## RUVBL2 RuvB-like helicase in Macaca mulatta [F6ZUY6]

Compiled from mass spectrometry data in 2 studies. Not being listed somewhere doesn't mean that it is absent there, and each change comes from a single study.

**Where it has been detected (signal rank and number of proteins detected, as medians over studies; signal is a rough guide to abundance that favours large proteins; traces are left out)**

- fallopian tube — no. 530 of 6400 (1 study)
- thymus — no. 560 of 6800 (1 study)
- liver — no. 540 of 4900 (1 study)
- pituitary gland — no. 760 of 7200 (1 study)
- adrenal gland — no. 800 of 7100 (1 study)
- uterus — no. 680 of 4800 (1 study)
- ovary — no. 740 of 4400 (1 study)
- duodenum — no. 1100 of 5900 (1 study)
- facial skin — no. 860 of 3400 (1 study)
- stomach — no. 1200 of 6600 (1 study)
- kidney — no. 1200 of 5900 (1 study)
- cecum — no. 1300 of 6500 (1 study)
- skin of back — no. 1200 of 5300 (1 study)
- ileocecum — no. 1200 of 5300 (1 study)
- thyroid gland — no. 1200 of 5000 (1 study)
- lung — no. 1300 of 6200 (1 study)
- aortic arch — no. 1200 of 4800 (1 study)
- frontal pole — no. 1600 of 6000 (1 study)
- hippocampus — no. 1600 of 5800 (1 study)
- pancreas — no. 1600 of 5300 (1 study)
- superior temporal gyrus — no. 1700 of 6000 (1 study)
- femoral artery — no. 1300 of 3500 (1 study)
- femoral vein — no. 1400 of 3300 (1 study)
- carotid artery — no. 1700 of 4500 (1 study)
- supramarginal gyrus — no. 2100 of 6200 (1 study)
- hypothalamus — no. 2100 of 6100 (1 study)
- heart — no. 1600 of 3300 (1 study)

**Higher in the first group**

- water-insoluble vs water-soluble fraction, young — lens nucleus of female rhesus macaques — 4.9-fold (n=4)